Drosophila melanogaster CG17242 – trypsin

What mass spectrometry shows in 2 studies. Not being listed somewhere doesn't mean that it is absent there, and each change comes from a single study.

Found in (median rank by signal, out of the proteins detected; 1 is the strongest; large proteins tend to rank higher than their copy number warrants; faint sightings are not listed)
- male accessory gland	#280 of 1500 (1 study)
- female reproductive tract	#600 of 1700 (1 study)
- head	#3400 of 5300 (1 study)